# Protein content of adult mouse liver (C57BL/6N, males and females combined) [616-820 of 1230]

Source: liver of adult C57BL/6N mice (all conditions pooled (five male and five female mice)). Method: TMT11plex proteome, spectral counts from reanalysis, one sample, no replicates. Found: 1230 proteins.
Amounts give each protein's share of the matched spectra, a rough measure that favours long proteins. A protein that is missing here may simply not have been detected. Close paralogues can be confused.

GTP-binding nuclear protein Ran (Ran): 0.045%; Small ribosomal subunit protein eS17 (Rps17): 0.045%; Ras-related protein Rap-1b (Rap1b): 0.045%; High mobility group protein B1 (Hmgb1): 0.045%; Gamma-crystallin D (Crygd): 0.045%; Carboxylesterase 3B (Ces3b): 0.045%; Dipeptidyl peptidase 4 (Dpp4): 0.045%; B-cell receptor-associated protein 31 (Bcap31): 0.045%; 3'(2'),5'-bisphosphate nucleotidase 1 (Bpnt1): 0.045%; Large ribosomal subunit protein eL31 (Rpl31): 0.045%; Large ribosomal subunit protein eL13 (Rpl13): 0.045%; Cytosolic non-specific dipeptidase (Cndp2): 0.045%; Hydroxyacylglutathione hydrolase, mitochondrial (Hagh): 0.045%; Hydroxysteroid dehydrogenase-like protein 2 (Hsdl2): 0.045%; Methyltransferase-like 26 (Mettl26): 0.045%; Transforming protein RhoA (Rhoa): 0.045%; Vitamin D-binding protein (Gc): 0.045%; Tubulin beta-2A chain (Tubb2a): 0.045%; Ubiquitin-conjugating enzyme E2 N (Ube2n): 0.045%; Thioredoxin domain-containing protein 5 (Txndc5): 0.045%; Protein disulfide-isomerase A5 (Pdia5): 0.045%; ATPase family AAA domain-containing protein 3A (Atad3a): 0.045%.
Dihydrofolate reductase (Dhfr): 0.045%; Acyl carrier protein, mitochondrial (Ndufab1): 0.045%; Proteasome subunit beta type-6 (Psmb6): 0.045%; Cytochrome P450 2C54 (Cyp2c54): 0.045%; Sedoheptulokinase (Shpk): 0.045%; Heme-binding protein 1 (Hebp1): 0.045%; 2-Hydroxyacid oxidase 1 (Hao1): 0.045%; N-acetyltransferase family 8 member 2 (Nat8f2): 0.045%; UMP-CMP kinase (Cmpk1): 0.045%; Prolow-density lipoprotein receptor-related protein 1 (Lrp1): 0.045%; Phytanoyl-CoA dioxygenase, peroxisomal (Phyh): 0.045%; UDP-glucuronosyltransferase (Ugt1a5): 0.045%; Dihydropyrimidinase-related protein 2 (Dpysl2): 0.045%; L-xylulose reductase (Dcxr): 0.045%; Interferon-inducible GTPase 1 (Iigp1): 0.045%; Kynurenine--oxoglutarate transaminase 1 (Kyat1): 0.045%; Keratin, type I cytoskeletal 18 (Krt18): 0.045%; Moesin (Msn): 0.045%; Actin, aortic smooth muscle (Acta2): 0.045%; Catenin alpha-1 (Ctnna1): 0.045%; Cytochrome c, somatic (Cycs): 0.045%; Citramalyl-CoA lyase, mitochondrial (Clybl): 0.045%.
UDP-glucuronosyltransferase 1A9 (Ugt1a9): 0.045%; 3-mercaptopyruvate sulfurtransferase (Mpst): 0.045%; H-2 class I histocompatibility antigen, K-B alpha chain (H2-K1): 0.045%; Nicotinamide phosphoribosyltransferase (Nampt): 0.045%; Alpha-2-HS-glycoprotein (Ahsg): 0.04%; Heterogeneous nuclear ribonucleoprotein D0 (Hnrnpd): 0.04%; Tetratricopeptide repeat protein 36 (Ttc36): 0.04%; Sterol-4-alpha-carboxylate 3-dehydrogenase, decarboxylating (Nsdhl): 0.04%; Acylamino-acid-releasing enzyme (Apeh): 0.04%; General vesicular transport factor p115 (Uso1): 0.04%; NADH dehydrogenase [ubiquinone] 1 beta subcomplex subunit 10 (Ndufb10): 0.04%; 26S proteasome non-ATPase regulatory subunit 3 (Psmd3): 0.04%; Pterin-4-alpha-carbinolamine dehydratase (Pcbd1): 0.04%; Serine beta-lactamase-like protein LACTB, mitochondrial (Lactb): 0.04%; Galactokinase (Galk1): 0.04%; Large ribosomal subunit protein eL14 (Rpl14): 0.04%; Small ribosomal subunit protein eS12 (Rps12): 0.04%; Steroid 17-alpha-hydroxylase/17,20 lyase (Cyp17a1): 0.04%; Guanine nucleotide-binding protein G(I)/G(S)/G(T) subunit beta-2 (Gnb2): 0.04%; Acetyl-CoA carboxylase 1 (Acaca): 0.04%; Pyridoxal phosphate homeostasis protein (Plpbp): 0.04%; Thioredoxin reductase 1, cytoplasmic (Txnrd1): 0.04%.
Acid ceramidase (Asah1): 0.04%; Signal recognition particle subunit SRP68 (Srp68): 0.04%; Short/branched chain specific acyl-CoA dehydrogenase, mitochondrial (Acadsb): 0.04%; Peroxiredoxin-4 (Prdx4): 0.04%; Isocitrate dehydrogenase [NAD] subunit alpha, mitochondrial (Idh3a): 0.04%; Estradiol 17-beta-dehydrogenase 11 (Hsd17b11): 0.04%; 3 beta-hydroxysteroid dehydrogenase/Delta 5-->4-isomerase type 3 (Hsd3b3): 0.04%; Phenylalanine--tRNA ligase alpha subunit (Farsa): 0.04%; Carbonic anhydrase 2 (Ca2): 0.04%; Xylulose kinase (Xylb): 0.04%; Adrenodoxin, mitochondrial (Fdx1): 0.04%; Aminoacylase-1 (Acy1): 0.04%; Cytochrome c oxidase subunit NDUFA4 (Ndufa4): 0.04%; Proteasome subunit beta type-1 (Psmb1): 0.04%; Proteasome subunit alpha type-5 (Psma5): 0.04%; Glutathione S-transferase theta-2 (Gstt2): 0.04%; Prostaglandin E synthase 3 (Ptges3): 0.04%; Large ribosomal subunit protein uL13 (Rpl13a): 0.04%; Clustered mitochondria protein homolog (Cluh): 0.04%; Glycerol-3-phosphate dehydrogenase, mitochondrial (Gpd2): 0.04%; Large ribosomal subunit protein uL14 (Rpl23): 0.04%; ATP synthase peripheral stalk subunit F6, mitochondrial (Atp5pf): 0.04%.
Large ribosomal subunit protein uL5 (Rpl11): 0.04%; 2-oxo-4-hydroxy-4-carboxy-5-ureidoimidazoline decarboxylase (Urad): 0.04%; Carboxylic ester hydrolase (Ces2g): 0.04%; Lysine--tRNA ligase (Kars1): 0.04%; Transmembrane emp24 domain-containing protein 2 (Tmed2): 0.04%; Serine--tRNA ligase, cytoplasmic (Sars1): 0.04%; Small ribosomal subunit protein uS7 (Rps5): 0.04%; Thiopurine S-methyltransferase (Tpmt): 0.04%; ATP-dependent RNA helicase DDX3X (Ddx3x): 0.04%; N-acetyltaurine hydrolase (Pter): 0.04%; Proteasome subunit alpha type-3 (Psma3): 0.04%; Obg-like ATPase 1 (Ola1): 0.04%; Fibrinogen gamma chain (Fgg): 0.04%; Inorganic pyrophosphatase 2, mitochondrial (Ppa2): 0.04%; Large ribosomal subunit protein eL21 (Rpl21): 0.04%; Nucleoside diphosphate kinase A (Nme1): 0.04%; Large ribosomal subunit protein eL27 (Rpl27): 0.04%; 5-hydroxyisourate hydrolase (Urah): 0.04%; 26S proteasome regulatory subunit 7 (Psmc2): 0.04%; Kynurenine/alpha-aminoadipate aminotransferase, mitochondrial (Aadat): 0.04%; Proteasome subunit beta type-4 (Psmb4): 0.04%; Sodium/potassium-transporting ATPase subunit beta-1 (Atp1b1): 0.04%.
Eukaryotic translation initiation factor 2 subunit 3, X-linked (Eif2s3x): 0.04%; Proteasome subunit beta type-7 (Psmb7): 0.035%; Tubulin alpha-4A chain (Tuba4a): 0.035%; Peptidyl-prolyl cis-trans isomerase D (Ppid): 0.035%; Poly(rC)-binding protein 2 (Pcbp2): 0.035%; Glutamate--cysteine ligase regulatory subunit (Gclm): 0.035%; Small ribosomal subunit protein uS8 (Rps15a): 0.035%; DnaJ homolog subfamily A member 1 (Dnaja1): 0.035%; Mesencephalic astrocyte-derived neurotrophic factor (Manf): 0.035%; Vesicle-associated membrane protein-associated protein A (Vapa): 0.035%; Arsenite methyltransferase (As3mt): 0.035%; 26S proteasome non-ATPase regulatory subunit 4 (Psmd4): 0.035%; 26S proteasome non-ATPase regulatory subunit 6 (Psmd6): 0.035%; Large ribosomal subunit protein eL28 (Rpl28): 0.035%; Large ribosomal subunit protein uL15 (Rpl27a): 0.035%; Actin-related protein 2/3 complex subunit 2 (Arpc2): 0.035%; Peroxiredoxin-like 2A (Prxl2a): 0.035%; Coatomer subunit delta (Arcn1): 0.035%; Keratin, type II cytoskeletal 8 (Krt8): 0.035%; UV excision repair protein RAD23 homolog B (Rad23b): 0.035%; Eukaryotic translation initiation factor 3 subunit H (Eif3h): 0.035%; Hydroxymethylglutaryl-CoA synthase, cytoplasmic (Hmgcs1): 0.035%.
LIM and SH3 domain protein 1 (Lasp1): 0.035%; Mitochondrial import receptor subunit TOM70 (Tomm70): 0.035%; Flavin reductase (NADPH) (Blvrb): 0.035%; Translationally-controlled tumor protein (Tpt1): 0.035%; Protein transport protein Sec61 subunit alpha isoform 1 (Sec61a1): 0.035%; Caprin-1 (Caprin1): 0.035%; Endoplasmic reticulum aminopeptidase 1 (Erap1): 0.035%; CDGSH iron-sulfur domain-containing protein 1 (Cisd1): 0.035%; Eukaryotic translation initiation factor 4H (Eif4h): 0.035%; Mannosyl-oligosaccharide glucosidase (Mogs): 0.035%; Non-selective voltage-gated ion channel VDAC2 (Vdac2): 0.035%; Glycerate kinase (Glyctk): 0.035%; Proteasome subunit beta type-3 (Psmb3): 0.035%; Transgelin (Tagln): 0.035%; Fatty acid-binding protein 5 (Fabp5): 0.035%; Heterogeneous nuclear ribonucleoprotein A3 (Gm6793): 0.035%; Glucosamine 6-phosphate N-acetyltransferase (Gnpnat1): 0.035%; Enoyl-[acyl-carrier-protein] reductase, mitochondrial (Mecr): 0.035%; Glutathione S-transferase Mu 3 (Gstm3): 0.035%; Carboxylesterase 1E (Ces1e): 0.035%; Mitochondrial glutamate carrier 1 (Slc25a22): 0.035%; Dynamin-1-like protein (Dnm1l): 0.035%.
Myotrophin (Mtpn): 0.035%; Oxaloacetate tautomerase FAHD1, mitochondrial (Fahd1): 0.035%; N-acyl-aromatic-L-amino acid amidohydrolase (carboxylate-forming) (Acy3): 0.035%; Acylcarnitine hydrolase (Ces2c): 0.035%; DNA damage-binding protein 1 (Ddb1): 0.035%; Selenium-binding protein 2 (Selenbp2): 0.035%; 6-phosphogluconolactonase (Pgls): 0.035%; Rho GDP-dissociation inhibitor 1 (Arhgdia): 0.035%; Prolyl endopeptidase (Prep): 0.035%; Fermitin family homolog 2 (Fermt2): 0.035%; 26S proteasome regulatory subunit 6B (Psmc4): 0.035%; T-complex protein 1 subunit theta (Cct8): 0.035%; NADH dehydrogenase [ubiquinone] iron-sulfur protein 8, mitochondrial (Ndufs8): 0.035%; Ubiquitin carboxyl-terminal hydrolase 5 (Usp5): 0.035%; Beta-ureidopropionase (Upb1): 0.035%; ATP-dependent RNA helicase DDX1 (Ddx1): 0.035%; Bifunctional UDP-N-acetylglucosamine 2-epimerase/N-acetylmannosamine kinase (Gne): 0.035%; Glutathione S-transferase Mu 6 (Gstm6): 0.035%; Prostaglandin reductase 2 (Ptgr2): 0.035%; Glutathione S-transferase A4 (Gsta4): 0.035%; Transgelin-2 (Tagln2): 0.035%; Gamma-butyrobetaine dioxygenase (Bbox1): 0.035%.
Solute carrier organic anion transporter family member 1A1 (Slco1a1): 0.035%; Large ribosomal subunit protein eL29 (Rpl29): 0.035%; Acyl-coenzyme A thioesterase 13 (Acot13): 0.035%; Haloacid dehalogenase-like hydrolase domain-containing protein 3 (Hdhd3): 0.035%; Enoyl-CoA delta isomerase 2 (Eci2): 0.035%; ATP synthase F(0) complex subunit g, mitochondrial (Atp5mg): 0.035%; GrpE protein homolog 1, mitochondrial (Grpel1): 0.035%; Vacuolar protein sorting-associated protein 35 (Vps35): 0.035%; Ribose-phosphate pyrophosphokinase 1 (Prps1): 0.035%; N-fatty-acyl-amino acid synthase/hydrolase PM20D1 (Pm20d1): 0.03%; Acetyl CoA transferase-like protein (Acat3): 0.03%; Signal peptidase complex subunit 2 (Spcs2): 0.03%; Beta-crystallin A4 (Cryba4): 0.03%; Malonyl-CoA decarboxylase, mitochondrial (Mlycd): 0.03%; Uncharacterized protein (Rdh9): 0.03%; Large ribosomal subunit protein eL22 (Rpl22): 0.03%; Cytochrome P450 4V2 (Cyp4v2): 0.03%; Aromatic-L-amino-acid decarboxylase (Ddc): 0.03%; Receptor expression-enhancing protein 6 (Reep6): 0.03%; Signal recognition particle receptor subunit alpha (Srpra): 0.03%; 26S proteasome non-ATPase regulatory subunit 14 (Psmd14): 0.03%; Thyroid hormone-inducible hepatic protein (Thrsp): 0.03%.
Regulator of microtubule dynamics protein 1 (Rmdn1): 0.03%; Glycogen [starch] synthase, liver (Gys2): 0.03%; Surfeit locus protein 4 (Surf4): 0.03%; Small ribosomal subunit protein eS26 (Rps26): 0.03%; Gamma-crystallin B (Crygb): 0.03%; Large ribosomal subunit protein uL29 (Rpl35): 0.03%; Ubiquitin-ribosomal protein eS31 fusion protein (Rps27a): 0.03%.